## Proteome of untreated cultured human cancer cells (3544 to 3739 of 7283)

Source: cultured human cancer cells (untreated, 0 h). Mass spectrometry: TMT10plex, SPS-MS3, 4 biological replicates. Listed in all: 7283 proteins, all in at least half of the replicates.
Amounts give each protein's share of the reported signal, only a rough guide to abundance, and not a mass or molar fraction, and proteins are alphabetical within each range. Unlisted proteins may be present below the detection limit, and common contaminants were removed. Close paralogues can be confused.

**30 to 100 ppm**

| gene | name |
| --- | --- |
| ACOT13 | Acyl-coenzyme A thioesterase 13 |
| ACTN2 | Alpha-actinin-2 |
| AGFG1 | Arf-GAP domain and FG repeat-containing protein 1 |
| AGL | Glycogen debranching enzyme |
| ANKMY2 | Ankyrin repeat and MYND domain-containing protein 2 |
| ANKRD39 | Ankyrin repeat domain-containing protein 39 |
| APBA2 | Amyloid-beta A4 precursor protein-binding family A member 2 |
| APMAP | Adipocyte plasma membrane-associated protein |
| ARF4 | ADP-ribosylation factor 4 |
| ARFGEF2 | Brefeldin A-inhibited guanine nucleotide-exchange protein 2 |
| ARSB | Arylsulfatase B |
| ASNSD1 |  |
| ATF7 | Cyclic AMP-dependent transcription factor ATF-7 |
| ATG7 | Ubiquitin-like modifier-activating enzyme ATG7 |
| ATP5MG | ATP synthase F(0) complex subunit g, mitochondrial |
| ATP6V0D1 | V-type proton ATPase subunit d 1 |
| AURKB | Aurora kinase B |
| B3GALT6 | Beta-1,3-galactosyltransferase 6 |
| BACC1 | BPTF-associated chromatin complex component 1 |
| BAX | Apoptosis regulator BAX |
| BRAP | BRCA1-associated protein |
| BRPF3 | Bromodomain and PHD finger-containing protein 3 |
| C1orf52 | UPF0690 protein C1orf52 |
| CASP2 | Caspase-2 |
| CCDC97 | Coiled-coil domain-containing protein 97 |
| CCNK | Cyclin-K |
| CDC20 | Cell division cycle protein 20 homolog |
| CDK2AP1 | Cyclin-dependent kinase 2-associated protein 1 |
| CEBPB | CCAAT/enhancer-binding protein beta |
| CEP85 | Centrosomal protein of 85 kDa |
| CEP97 | Centrosomal protein of 97 kDa |
| CERS2 | Ceramide synthase 2 |
| CHCHD2/CHCHD2P9 | Coiled-coil-helix-coiled-coil-helix domain-containing protein 2 |
| CHEK1 | Serine/threonine-protein kinase Chk1 |
| CHLSN | Protein cholesin |
| CHPF | Chondroitin sulfate synthase 2 |
| CIZ1 | Cip1-interacting zinc finger protein |
| COG3 | Conserved oligomeric Golgi complex subunit 3 |
| COG7 | Conserved oligomeric Golgi complex subunit 7 |
| COMT | Catechol O-methyltransferase |
| CRYBG3 | Very large A-kinase anchor protein |
| CWC15 | Spliceosome-associated protein CWC15 homolog |
| DARS2 | Aspartate--tRNA ligase, mitochondrial |
| DCUN1D1 | DCN1-like protein 1 |
| DCXR | L-xylulose reductase |
| DDB2 | DNA damage-binding protein 2 |
| DDHD2 | Triacylglycerol hydrolase DDHD2 |
| DDRGK1 | DDRGK domain-containing protein 1 |
| DERA | Deoxyribose-phosphate aldolase |
| DHPS | Deoxyhypusine synthase |
| DNMT3A | DNA (cytosine-5)-methyltransferase 3A |
| DOT1L | Histone-lysine N-methyltransferase, H3 lysine-79 specific |
| ECSIT | Evolutionarily conserved signaling intermediate in Toll pathway, mitochondrial |
| EED | Polycomb protein EED |
| ELP2 | Elongator complex protein 2 |
| ERBIN | Erbin |
| ERCC1 | DNA excision repair protein ERCC-1 |
| ERGIC3 | Endoplasmic reticulum-Golgi intermediate compartment protein 3 |
| EVI5 | Ecotropic viral integration site 5 protein homolog |
| EXOC8 | Exocyst complex component 8 |
| FAM120B | Constitutive coactivator of peroxisome proliferator-activated receptor gamma |
| FAM193A | Protein FAM193A |
| FBXO44 | F-box protein 44 |
| FIBP | Acidic fibroblast growth factor intracellular-binding protein |
| FIGNL1 | Fidgetin-like protein 1 |
| FNDC3A | Fibronectin type-III domain-containing protein 3A |
| GK | Glycerol kinase |
| GLB1 | Beta-galactosidase |
| GMFB | Glia maturation factor beta |
| GNA13 | Guanine nucleotide-binding protein subunit alpha-13 |
| GPRASP2 | G-protein coupled receptor-associated sorting protein 2 |
| GRK2 | Beta-adrenergic receptor kinase 1 |
| GUF1 | Translation factor GUF1, mitochondrial |
| H2AC6/H2AC25/H2AC4 | Histone H2A type 1-C |
| HDDC3 | Guanosine-3',5'-bis(diphosphate) 3'-pyrophosphohydrolase MESH1 |
| HEATR3 | HEAT repeat-containing protein 3 |
| HMOX1 | Heme oxygenase 1 |
| IKBIP | Inhibitor of nuclear factor kappa-B kinase-interacting protein |
| ITGA5 | Integrin alpha-5 |
| KDM3A | Lysine-specific demethylase 3A |
| KNL1 | Outer kinetochore KNL1 complex subunit KNL1 |
| LHX8 | LIM/homeobox protein Lhx8 |
| LSM14B | Protein LSM14 homolog B |
| LSM2 | U6 snRNA-associated Sm-like protein LSm2 |
| LSM8 | U6 snRNA-associated Sm-like protein LSm8 |
| LSR | Lipolysis-stimulated lipoprotein receptor |
| LSS | Lanosterol synthase |
| MAML1 | Mastermind-like protein 1 |
| MAN1A2 | Mannosyl-oligosaccharide 1,2-alpha-mannosidase IB |
| MAP3K7 | Mitogen-activated protein kinase kinase kinase 7 |
| MAPK7 | Mitogen-activated protein kinase 7 |
| MAPK8 | Mitogen-activated protein kinase 8 |
| MED15 | Mediator of RNA polymerase II transcription subunit 15 |
| MEOX2 | Homeobox protein MOX-2 |
| MKRN2 | E3 ubiquitin-protein ligase makorin-2 |
| MRPL28 | Large ribosomal subunit protein bL28m |
| MTMR6 | Phosphatidylinositol-3,5-bisphosphate 3-phosphatase MTMR6 |
| MTO1 | 5-taurinomethyluridine-[tRNA] synthase subunit MTO1, mitochondrial |
| MVB12A | Multivesicular body subunit 12A |
| MYL9 | Myosin regulatory light polypeptide 9 |
| NAAA | N-acylethanolamine-hydrolyzing acid amidase |
| NAF1 | H/ACA ribonucleoprotein complex non-core subunit NAF1 |
| NAXD | ATP-dependent (S)-NAD(P)H-hydrate dehydratase |
| NDUFB10 | NADH dehydrogenase [ubiquinone] 1 beta subcomplex subunit 10 |
| NDUFB3 | NADH dehydrogenase [ubiquinone] 1 beta subcomplex subunit 3 |
| NDUFS5 | NADH dehydrogenase [ubiquinone] iron-sulfur protein 5 |
| NECAP1 | Adaptin ear-binding coat-associated protein 1 |
| NEDD1 | Protein NEDD1 |
| NUP37 | Nucleoporin Nup37 |
| NXT1 | NTF2-related export protein 1 |
| OS9 | Protein OS-9 |
| OSBPL11 | Oxysterol-binding protein-related protein 11 |
| OTUD3 | OTU domain-containing protein 3 |
| PAK1IP1 | p21-activated protein kinase-interacting protein 1 |
| PCOLCE | Procollagen C-endopeptidase enhancer 1 |
| PDXP | Chronophin |
| PDZD8 | PDZ domain-containing protein 8 |
| PHYH | Phytanoyl-CoA dioxygenase, peroxisomal |
| PIKFYVE | 1-phosphatidylinositol 3-phosphate 5-kinase |
| PITHD1 | PITH domain-containing protein 1 |
| PLCH1 | 1-phosphatidylinositol 4,5-bisphosphate phosphodiesterase eta-1 |
| PLGRKT | Plasminogen receptor (KT) |
| PM20D2 | Xaa-Arg dipeptidase |
| PNMA1 | Paraneoplastic antigen Ma1 |
| PNPO | Pyridoxine-5'-phosphate oxidase |
| POLR2D | DNA-directed RNA polymerase II subunit RPB4 |
| PQBP1 | Polyglutamine-binding protein 1 |
| PRC1 | Protein regulator of cytokinesis 1 |
| PRKAG1 | 5'-AMP-activated protein kinase subunit gamma-1 |
| PSMB6 | Proteasome subunit beta type-6 |
| PTP4A2 | Protein tyrosine phosphatase type IVA 2 |
| PTPRS | Receptor-type tyrosine-protein phosphatase S |
| PURA | Transcriptional activator protein Pur-alpha |
| PXN | Paxillin |
| R3HDM1 | R3H domain-containing protein 1 |
| RAB10 | Ras-related protein Rab-10 |
| RAB1B/RAB1C | Ras-related protein Rab-1B |
| RAD54L2 | Helicase ARIP4 |
| RBM42 | RNA-binding protein 42 |
| RBM7 | RNA-binding protein 7 |
| RHOT2 | Mitochondrial Rho GTPase 2 |
| RPIA | Ribose-5-phosphate isomerase |
| RPL36AL | Ribosomal protein eL42-like |
| SAAL1 | Protein SAAL1 |
| SAP30L | Histone deacetylase complex subunit SAP30L |
| SCAF1 | Splicing factor, arginine/serine-rich 19 |
| SEC14L1 | SEC14-like protein 1 |
| SEC61B | Protein transport protein Sec61 subunit beta |
| SGF29 | SAGA-associated factor 29 |
| SIPA1L1 | Signal-induced proliferation-associated 1-like protein 1 |
| SLC16A1 | Monocarboxylate transporter 1 |
| SNX9 | Sorting nexin-9 |
| SOS1 | Son of sevenless homolog 1 |
| SOWAHC | Ankyrin repeat domain-containing protein SOWAHC |
| SPTLC2 | Serine palmitoyltransferase 2 |
| SRF | Serum response factor |
| SRP19 | Signal recognition particle 19 kDa protein |
| SRR | Serine racemase |
| SRXN1 | Sulfiredoxin-1 |
| STOM | Stomatin |
| STX17 | Syntaxin-17 |
| TACO1 | Translational activator of cytochrome c oxidase 1 |
| TANC2 | Protein TANC2 |
| TAPBP | Tapasin |
| TBKBP1 | TANK-binding kinase 1-binding protein 1 |
| TDRD7 | Tudor domain-containing protein 7 |
| THBS3 | Thrombospondin-3 |
| TIGD2 | Tigger transposable element-derived protein 2 |
| TJAP1 | Tight junction-associated protein 1 |
| TMED2 | Transmembrane emp24 domain-containing protein 2 |
| TMEM201 | Transmembrane protein 201 |
| TOE1 | Target of EGR1 protein 1 |
| TOMM22 | Mitochondrial import receptor subunit TOM22 homolog |
| TRAF4 | TNF receptor-associated factor 4 |
| TRAPPC11 | Trafficking protein particle complex subunit 11 |
| TRIM2 | Tripartite motif-containing protein 2 |
| TTC27 | Tetratricopeptide repeat protein 27 |
| TTC9C | Tetratricopeptide repeat protein 9C |
| TUBGCP2 | Gamma-tubulin complex component 2 |
| TYK2 | Non-receptor tyrosine-protein kinase TYK2 |
| UBE2C | Ubiquitin-conjugating enzyme E2 C |
| UBE2G2 | Ubiquitin-conjugating enzyme E2 G2 |
| UBE2S | Ubiquitin-conjugating enzyme E2 S |
| UTP23 | rRNA-processing protein UTP23 homolog |
| VIRMA | Protein virilizer homolog |
| VPS35L | VPS35 endosomal protein-sorting factor-like |
| WDR11 | WD repeat-containing protein 11 |
| WDR81 | WD repeat-containing protein 81 |
| XPO4 | Exportin-4 |
| YY2 | Transcription factor YY2 |
| ZMYM1 | Zinc finger MYM-type protein 1 |
| ZNF121 | Zinc finger protein 121 |
| ZNF146 | Zinc finger protein OZF |
| ZNF516 | Zinc finger protein 516 |
| ZNF593 | Zinc finger protein 593 |
| ZNF830 | Zinc finger protein 830 |